tag-10 (DPPIV_N domain-containing protein), Caenorhabditis elegans

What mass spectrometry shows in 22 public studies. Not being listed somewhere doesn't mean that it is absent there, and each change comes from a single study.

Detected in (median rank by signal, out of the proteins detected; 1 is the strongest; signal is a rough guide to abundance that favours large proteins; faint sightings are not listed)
* intestine [#140 of 1800 (1 study)]
* young adult [#1500 of 4900 (3 studies, 650 to 1700)]
* whole body [#1600 of 5100 (5 studies, 720 to 3400)]
* whole animal [#1600 of 3600 (4 studies, 310 to 2700)]
* larva [#1600 of 3300 (1 study)]
* whole organism [#1900 of 4000 (6 studies, 540 to 2600)]
* dauer larva [#1800 of 3100 (1 study)]

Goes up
* single whole adult Caenorhabditis elegans worms; adult day 10 vs adult day 1: 3.1x (n=10)
* single whole adult Caenorhabditis elegans worms; adult day 10 vs adult day 5: 4.3x (n=10)
* whole adult Caenorhabditis elegans worms fed E. coli HT115; adult day 12 vs adult day 2, both control RNAi: 1.5x (n=5)
* whole 4-day-old adult Caenorhabditis elegans EG1285 unc-47p::GFP GABAergic reporter worms; 200 µg/mL silica nanoparticles vs water mock control: 2.7x (n=6)

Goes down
* whole L1 larvae of Caenorhabditis elegans (wild type N2); UV-B (60 mJ/cm2, 6 h) vs mock treatment: 1.5x (n=5)
* whole L1 larvae of Caenorhabditis elegans lin-52(n771) mutants; UV-B (60 mJ/cm2, 6 h) vs mock treatment: 1.7x (n=5)
* polysome fraction of Caenorhabditis elegans; GCN1 mutant vs wild type, young: 1.7x (n=3)
* whole Caenorhabditis elegans worms; ufd-3 mutant vs wild type: 1.7x (n=3)
* whole adult C. elegans worms; day 5 vs day 1 of adulthood, wild type: 1.8x (n=4)
* 1-day-old adult Caenorhabditis elegans wild-type worms; cisplatin (300 ug/ml, 6 h) vs untreated: 1.5x (n=4)
* 1-day-old adult Caenorhabditis elegans sek-1 mutant worms; cisplatin (300 ug/ml, 6 h) vs untreated, in sek-1 mutants: 1.5x (n=4)

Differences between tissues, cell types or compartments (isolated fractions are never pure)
* Caenorhabditis elegans; gonad vs intestine, tissue pooled from five worms: 38x lower (n=4)